## proS, Proline--tRNA ligase in Escherichia coli

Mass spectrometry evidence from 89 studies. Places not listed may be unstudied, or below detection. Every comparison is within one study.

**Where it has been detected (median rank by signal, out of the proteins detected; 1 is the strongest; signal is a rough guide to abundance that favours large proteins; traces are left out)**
- cultured cells (Escherichia coli with Escherichia virus T7); rank 130 of 2700 (1 study)
- cultured cells (Escherichia coli with Piromyces finnis); rank 100 of 1600 (1 study)
- adhered cells; rank 110 of 1000 (1 study)
- cultured cells; rank 170 of 1600 (73 studies, middle half 130 to 240)
- cultured cells (Escherichia coli with Eggerthella lenta); rank 160 of 1300 (1 study)
- biofilm; rank 220 of 2100 (2 studies, 210 to 240)
- cultured cells (Escherichia coli with Escherichia phage hildybeyeler); rank 360 of 2400 (1 study)
- SNU-C5 cells (Homo sapiens with Escherichia coli); rank 3700 of 9100 (1 study)

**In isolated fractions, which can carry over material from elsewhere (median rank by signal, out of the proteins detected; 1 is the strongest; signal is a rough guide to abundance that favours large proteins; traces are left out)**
- cultured cells, OOPS interphase; rank 73 of 1100 (1 study)
- cultured cells, 20S particles; rank 81 of 1100 (1 study)
- culture medium (Escherichia phage lambda with Escherichia coli); rank 110 of 1500 (1 study)
- cultured cells, 30S ribosomal particles; rank 120 of 1000 (1 study)
- cultured cells, soluble high molecular weight fraction; rank 160 of 1800 (1 study)
- cultured cells, membrane vesicles; rank 180 of 1500 (1 study)
- cultured cells, membrane vesicles, gradient fraction 8; rank 220 of 2000 (1 study)
- cultured cells, membrane vesicles, gradient fraction 10; rank 170 of 1100 (1 study)
- cultured cells, 40S particles; rank 170 of 1000 (1 study)
- cultured cells, Tris-soluble fraction; rank 160 of 830 (1 study)
- cultured cells, soluble fraction; rank 280 of 2100 (1 study)
- cultured cells, protein aggregates; rank 300 of 2400 (1 study)
- cultured cells, membrane vesicles, gradient fraction 11; rank 270 of 1900 (1 study)
- cultured cells, membrane vesicles, gradient fraction 7; rank 280 of 2000 (1 study)
- cultured cells, inclusion bodies; rank 220 of 1100 (1 study)
- cultured cells, membranes; rank 300 of 2000 (1 study)
- colony biofilm, outer membrane and extracellular matrix; rank 170 of 610 (1 study)
- cultured cells, membrane vesicles, gradient fraction 6; rank 360 of 2000 (1 study)
- cultured cells, 50S ribosomal particles; rank 250 of 860 (1 study)
- cultured cells, insoluble fraction; rank 390 of 1900 (3 studies, 150 to 480)
- cultured cells, membrane vesicles, gradient fraction 3; rank 410 of 1600 (1 study)
- cultured cells, membrane vesicles, gradient fraction 5; rank 460 of 2000 (1 study)
- cultured cells, membrane vesicles, gradient fraction 4; rank 510 of 2000 (1 study)

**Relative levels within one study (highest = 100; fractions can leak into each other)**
- fractions of cultured cells: membrane vesicles, gradient fraction 8 100, membrane vesicles 98, membrane vesicles, gradient fraction 10 81, membrane vesicles, gradient fraction 7 79, down to membrane vesicles, gradient fraction 4 49
- fractions of cultured cells: Tris-soluble fraction 100, Tris/Triton X-100-soluble fraction 4

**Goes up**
- Escherichia coli K-12 cells growing in LB | 90 min outgrowth vs stationary phase (0 min) | 2x (n=2)
- Escherichia coli cells grown in M9 minimal medium | glucose plus casamino acids vs glucose only, strain LY177 | 1.7x (n=3)
- human SNU-C5 colorectal cancer cells | EPEC-0 infection (2 h) vs uninfected | 7.7x (n=2)
- human SNU-C5 colorectal cancer cells | EPEC-1 infection (2 h) vs uninfected | 38x (n=2)
- human SNU-C5 colorectal cancer cells | EPEC-2 infection (2 h) vs uninfected | 31x (n=2)
- human SNU-C5 colorectal cancer cells | EPEC-1 TirAA infection (2 h) vs uninfected | 47x (n=2)

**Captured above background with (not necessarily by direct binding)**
- TALON pull-downs of membrane extracts from Escherichia coli BL21 cells overexpressing SecYEG | His-tagged SecYEG pull-down vs untagged SecYEG control, both cross-linked with DSS | 9.3x (n=4)
- pull-downs from Escherichia coli MG1655 lysate with immobilized DXPS-ABP 1 adducts | DXPS-ABP 1 adduct pull-down vs biotin control | 2.9x (n=3, technical repeats)

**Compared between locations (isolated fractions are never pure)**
- Escherichia coli K-12 MG1655 cells grown in LB to early stationary phase | Tris/Triton X-100-soluble fraction vs Tris-soluble fraction | 19x lower (n=3)
- Escherichia coli cultured cells | outer membrane vesicles vs parent whole bacteria | 3.2x lower (n=3)